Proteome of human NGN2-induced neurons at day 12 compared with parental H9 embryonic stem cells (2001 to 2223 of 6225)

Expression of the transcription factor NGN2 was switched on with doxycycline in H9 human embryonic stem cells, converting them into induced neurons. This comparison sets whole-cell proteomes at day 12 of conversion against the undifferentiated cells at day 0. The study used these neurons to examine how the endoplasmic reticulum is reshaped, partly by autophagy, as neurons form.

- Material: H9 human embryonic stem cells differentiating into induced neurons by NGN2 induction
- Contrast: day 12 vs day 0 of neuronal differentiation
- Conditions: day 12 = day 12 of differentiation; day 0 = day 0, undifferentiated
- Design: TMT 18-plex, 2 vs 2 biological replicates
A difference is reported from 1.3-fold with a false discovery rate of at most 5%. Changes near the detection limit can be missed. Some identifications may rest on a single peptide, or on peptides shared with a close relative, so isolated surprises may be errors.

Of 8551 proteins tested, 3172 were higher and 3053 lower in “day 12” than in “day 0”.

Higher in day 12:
Symbol	Protein name	Fold
HINT2	Adenosine 5'-monophosphoramidase HINT2	3×
PELI2	E3 ubiquitin-protein ligase pellino homolog 2	3×
BBS5	BBSome complex member BBS5	3×
COX7A2	Cytochrome c oxidase subunit 7A2, mitochondrial	3×
RBM4B	RNA-binding protein 4B	3×
APBA2	Amyloid-beta A4 precursor protein-binding family A member 2	3×
ALDH1L2	Mitochondrial 10-formyltetrahydrofolate dehydrogenase	3×
GNB2	Guanine nucleotide-binding protein G(I)/G(S)/G(T) subunit beta-2	3×
MT-ND6	NADH-ubiquinone oxidoreductase chain 6	3×
MICAL3	[F-actin]-monooxygenase MICAL3	3×
OSCP1	Protein OSCP1	3×
KDELR1	ER lumen protein-retaining receptor 1	3×
ZDHHC3	Palmitoyltransferase ZDHHC3	3×
RELA	Transcription factor p65	3×
KIF5A	Kinesin heavy chain isoform 5A	3×
FAM107B	Protein FAM107B	3×
PLCB1	1-phosphatidylinositol 4,5-bisphosphate phosphodiesterase beta-1	3×
STARD10	START domain-containing protein 10	3×
DLL1	Delta-like protein 1	3×
TTN	Titin	3×
MEF2D	Myocyte-specific enhancer factor 2D	3×
EVI5	Ecotropic viral integration site 5 protein homolog	3×
LTBP4	Latent-transforming growth factor beta-binding protein 4	3×
MT-ND2	NADH-ubiquinone oxidoreductase chain 2	3×
GSK3B	Glycogen synthase kinase-3 beta	3×
TPST1	Protein-tyrosine sulfotransferase 1	2.9×
KDM1B	Lysine-specific histone demethylase 2	2.9×
NUTF2	Nuclear transport factor 2	2.9×
BPNT1	3'(2'),5'-bisphosphate nucleotidase 1	2.9×
GALNT16	Polypeptide N-acetylgalactosaminyltransferase 16	2.9×
OXR1	Oxidation resistance protein 1	2.9×
SLC35E2B	Solute carrier family 35 member E2B	2.9×
SNRK	SNF-related serine/threonine-protein kinase	2.9×
LRFN3	Leucine-rich repeat and fibronectin type-III domain-containing protein 3	2.9×
DCAF6	DDB1- and CUL4-associated factor 6	2.9×
CCM2	Cerebral cavernous malformations 2 protein	2.9×
ZNF618	Zinc finger protein 618	2.9×
QDPR	Dihydropteridine reductase	2.9×
FAHD1	Oxaloacetate tautomerase FAHD1, mitochondrial	2.9×
WASF1	Actin-binding protein WASF1	2.9×
PRDX4	Peroxiredoxin-4	2.9×
KLC4	Kinesin light chain 4	2.9×
PALM2AKAP2	PALM2-AKAP2 fusion protein	2.9×
LIMCH1	LIM and calponin homology domains-containing protein 1	2.9×
TBC1D2B	TBC1 domain family member 2B	2.9×
PLCB4	1-phosphatidylinositol 4,5-bisphosphate phosphodiesterase beta-4	2.9×
ARID3A	AT-rich interactive domain-containing protein 3A	2.9×
TMEM143	Transmembrane protein 143	2.9×
FZD3	Frizzled-3	2.9×
HDAC8	Histone deacetylase 8	2.9×
HSD11B1L	Hydroxysteroid 11-beta-dehydrogenase 1-like protein	2.9×
ARL10	ADP-ribosylation factor-like protein 10	2.9×
PSAP	Prosaposin	2.9×
WIPI2	WD repeat domain phosphoinositide-interacting protein 2	2.9×
DENND4A	C-myc promoter-binding protein	2.9×
ATP1B1	Sodium/potassium-transporting ATPase subunit beta-1	2.9×
COQ8A	Atypical kinase COQ8A, mitochondrial	2.9×
EFS	Embryonal Fyn-associated substrate	2.9×
FN3K	Fructosamine-3-kinase	2.9×
PCDHB16	Protocadherin beta-16	2.9×
DCTN3	Dynactin subunit 3	2.9×
MTFR1L	Mitochondrial fission regulator 1-like	2.9×
DTX3	Probable E3 ubiquitin-protein ligase DTX3	2.9×
CDC42EP4	Cdc42 effector protein 4	2.9×
TOLLIP	Toll-interacting protein	2.9×
TCP11L1	T-complex protein 11-like protein 1	2.9×
TLE4	Transducin-like enhancer protein 4	2.9×
TSPAN14	Tetraspanin-14	2.9×
WRNIP1	ATPase WRNIP1	2.9×
RNASEL	2-5A-dependent ribonuclease	2.9×
KCNN1	Small conductance calcium-activated potassium channel protein 1	2.9×
LINC00526	Putative uncharacterized protein encoded by LINC00526	2.9×
ARHGAP33	Rho GTPase-activating protein 33	2.9×
LOXL3	Lysyl oxidase homolog 3	2.9×
PTGR1	Prostaglandin reductase 1	2.9×
SLC25A10	Mitochondrial dicarboxylate carrier	2.9×
ULK3	Serine/threonine-protein kinase ULK3	2.9×
PTEN	Phosphatidylinositol 3,4,5-trisphosphate 3-phosphatase and dual-specificity protein phosphatase PTEN	2.9×
GALNT11	Polypeptide N-acetylgalactosaminyltransferase 11	2.9×
SH2B1	SH2B adapter protein 1	2.9×
PYGM	Glycogen phosphorylase, muscle form	2.9×
NCDN	Neurochondrin	2.9×
UNC13A	Protein unc-13 homolog A	2.9×
GGT7	Glutathione hydrolase 7	2.9×
DMWD	Dystrophia myotonica WD repeat-containing protein	2.8×
GGH	Gamma-glutamyl hydrolase	2.8×
LAMB1	Laminin subunit beta-1	2.8×
KLC2	Kinesin light chain 2	2.8×
ARL6	ADP-ribosylation factor-like protein 6	2.8×
FDXR	NADPH:adrenodoxin oxidoreductase, mitochondrial	2.8×
GNB4	Guanine nucleotide-binding protein subunit beta-4	2.8×
NAV1	Neuron navigator 1	2.8×
COQ7	NADPH-dependent 3-demethoxyubiquinone 3-hydroxylase, mitochondrial	2.8×
SEPSECS	O-phosphoseryl-tRNA(Sec) selenium transferase	2.8×
FARP1	FERM, ARHGEF and pleckstrin domain-containing protein 1	2.8×
FMR1	Fragile X messenger ribonucleoprotein 1	2.8×
CBR4	3-oxoacyl-[acyl-carrier-protein] reductase	2.8×
CCDC22	Coiled-coil domain-containing protein 22	2.8×
PCBD2	Pterin-4-alpha-carbinolamine dehydratase 2	2.8×
IRAG1	Inositol 1,4,5-triphosphate receptor associated 1	2.8×
MT-CO3	Cytochrome c oxidase subunit 3	2.8×
ELMOD2	ELMO domain-containing protein 2	2.8×
CUEDC1	CUE domain-containing protein 1	2.8×
FGD4	FYVE, RhoGEF and PH domain-containing protein 4	2.8×
NDUFB8	NADH dehydrogenase [ubiquinone] 1 beta subcomplex subunit 8, mitochondrial	2.8×
EPS8	Epidermal growth factor receptor kinase substrate 8	2.8×
ZBTB5	Zinc finger and BTB domain-containing protein 5	2.8×
KIAA1549	UPF0606 protein KIAA1549	2.8×
AIP	AH receptor-interacting protein	2.8×
DCTN1	Dynactin subunit 1	2.8×
AGPAT1	1-acyl-sn-glycerol-3-phosphate acyltransferase alpha	2.8×

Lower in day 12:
Gene	Protein name	Fold
PUM3	Pumilio homolog 3	2.7×
PREX2	Phosphatidylinositol 3,4,5-trisphosphate-dependent Rac exchanger 2 protein	2.7×
PI4K2B	Phosphatidylinositol 4-kinase type 2-beta	2.7×
TERF1	Telomeric repeat-binding factor 1	2.7×
RYBP	RING1 and YY1-binding protein	2.7×
PRPF38B	Pre-mRNA-splicing factor 38B	2.7×
XRN2	5'-3' exoribonuclease 2	2.7×
GTPBP6	Putative GTP-binding protein 6	2.7×
RPL36	Large ribosomal subunit protein eL36	2.7×
CSDE1	Cold shock domain-containing protein E1	2.7×
EHMT1	Histone-lysine N-methyltransferase EHMT1	2.7×
SRRM1	Serine/arginine repetitive matrix protein 1	2.7×
ALCAM	CD166 antigen	2.7×
FAM3C	Protein FAM3C	2.7×
DAPK3	Death-associated protein kinase 3	2.7×
MYO1E	Unconventional myosin-Ie	2.7×
ECE1	Endothelin-converting enzyme 1	2.7×
NPM1	Nucleophosmin	2.7×
RRP36	Ribosomal RNA processing protein 36 homolog	2.7×
SLC5A6	Sodium-dependent multivitamin transporter	2.7×
IMP3	U3 small nucleolar ribonucleoprotein protein IMP3	2.7×
BID	BH3-interacting domain death agonist	2.7×
NCL	Nucleolin	2.7×
TASP1	Threonine aspartase 1	2.7×
USP37	Ubiquitin carboxyl-terminal hydrolase 37	2.7×
PVALB	Parvalbumin alpha	2.7×
PMS1	PMS1 protein homolog 1	2.7×
DHX37	Probable ATP-dependent RNA helicase DHX37	2.7×
ATG4C	Cysteine protease ATG4C	2.7×
NSA2	Ribosome biogenesis protein NSA2 homolog	2.7×
PAPOLG	Poly(A) polymerase gamma	2.7×
NME2	Nucleoside diphosphate kinase B	2.7×
ORC2	Origin recognition complex subunit 2	2.7×
RRBP1	Ribosome-binding protein 1	2.7×
MSH6	DNA mismatch repair protein Msh6	2.7×
DDX52	Probable ATP-dependent RNA helicase DDX52	2.7×
NUP205	Nuclear pore complex protein Nup205	2.7×
MST1R	Macrophage-stimulating protein receptor	2.7×
RFLNB	Refilin-B	2.7×
SLC29A1	Equilibrative nucleoside transporter 1	2.7×
GRB10	Growth factor receptor-bound protein 10	2.7×
LGALS3	Galectin-3	2.7×
SLC6A8	Sodium- and chloride-dependent creatine transporter 1	2.7×
OMA1	Metalloendopeptidase OMA1, mitochondrial	2.7×
ANKRD27	Ankyrin repeat domain-containing protein 27	2.7×
KBTBD8	Kelch repeat and BTB domain-containing protein 8	2.6×
NVL	Nuclear valosin-containing protein-like	2.6×
RPL35	Large ribosomal subunit protein uL29	2.6×
TMEM129	E3 ubiquitin-protein ligase TM129	2.6×
TFAP4	Transcription factor AP-4	2.6×
ZC3H15	Zinc finger CCCH domain-containing protein 15	2.6×
AP1S3	AP-1 complex subunit sigma-3	2.6×
ATP1B3	Sodium/potassium-transporting ATPase subunit beta-3	2.6×
TRMT1	tRNA (guanine(26)-N(2))-dimethyltransferase	2.6×
TRAIP	E3 ubiquitin-protein ligase TRAIP	2.6×
BIRC5	Baculoviral IAP repeat-containing protein 5	2.6×
NOP14	Nucleolar protein 14	2.6×
LDHA	L-lactate dehydrogenase A chain	2.6×
PCLAF	PCNA-associated factor	2.6×
DKC1	H/ACA ribonucleoprotein complex subunit DKC1	2.6×
NOTCH2	Neurogenic locus notch homolog protein 2	2.6×
RPS25	Small ribosomal subunit protein eS25	2.6×
TBC1D8	TBC1 domain family member 8	2.6×
POLD1	DNA polymerase delta catalytic subunit	2.6×
MAPKAPK3	MAP kinase-activated protein kinase 3	2.6×
YRDC	Threonylcarbamoyl-AMP synthase	2.6×
GEMIN6	Gem-associated protein 6	2.6×
DDX24	ATP-dependent RNA helicase DDX24	2.6×
FOXP1	Forkhead box protein P1	2.6×
BCAR3	Breast cancer anti-estrogen resistance protein 3	2.6×
TCEAL2	Transcription elongation factor A protein-like 2	2.6×
PRRC2C	Protein PRRC2C	2.6×
RPL27	Large ribosomal subunit protein eL27	2.6×
THUMPD2	U6 snRNA (guanine-N(2))-methyltransferase THUMPD2	2.6×
RPL23A	Large ribosomal subunit protein uL23	2.6×
MGA	MAX gene-associated protein	2.6×
PABPC4L	Polyadenylate-binding protein 4-like	2.6×
NOM1	Nucleolar MIF4G domain-containing protein 1	2.6×
TPM3	Tropomyosin alpha-3 chain	2.6×
GLE1	mRNA export factor GLE1	2.6×
BCL9L	B-cell CLL/lymphoma 9-like protein	2.6×
CDCA3	Cell division cycle-associated protein 3	2.6×
KCT2	Keratinocyte-associated transmembrane protein 2	2.6×
FIRRM	FIGNL1-interacting regulator of recombination and mitosis	2.6×
CLNS1A	Methylosome subunit pICln	2.6×
SSRP1	FACT complex subunit SSRP1	2.6×
REXO4	RNA exonuclease 4	2.6×
SPEG	Striated muscle preferentially expressed protein kinase	2.6×
ATAD3B	ATPase family AAA domain-containing protein 3B	2.6×
TTC39B	Tetratricopeptide repeat protein 39B	2.6×
RET	Proto-oncogene tyrosine-protein kinase receptor Ret	2.6×
NFXL1	NF-X1-type zinc finger protein NFXL1	2.6×
AGTRAP	Type-1 angiotensin II receptor-associated protein	2.6×
GART	Trifunctional purine biosynthetic protein adenosine-3	2.6×
SPATS2L	SPATS2-like protein	2.6×
PYCR1	Pyrroline-5-carboxylate reductase 1, mitochondrial	2.6×
CGN	Cingulin	2.6×
PIK3CD	Phosphatidylinositol 4,5-bisphosphate 3-kinase catalytic subunit delta isoform	2.6×
USP45	Ubiquitin carboxyl-terminal hydrolase 45	2.6×
PSMG3	Proteasome assembly chaperone 3	2.6×
CGNL1	Cingulin-like protein 1	2.6×
HLTF	Helicase-like transcription factor	2.6×
LRBA	Lipopolysaccharide-responsive and beige-like anchor protein	2.6×
NLE1	Notchless protein homolog 1	2.6×
ST6GALNAC3	Alpha-N-acetylgalactosaminide alpha-2,6-sialyltransferase 3	2.6×
KLHDC4	Kelch domain-containing protein 4	2.6×
POC1A	POC1 centriolar protein homolog A	2.6×
NUP42	Nucleoporin NUP42	2.6×
DDX49	Probable ATP-dependent RNA helicase DDX49	2.6×
POM121C	Nuclear envelope pore membrane protein POM 121C	2.6×
EIF2S2	Eukaryotic translation initiation factor 2 subunit 2	2.6×
TJAP1	Tight junction-associated protein 1	2.5×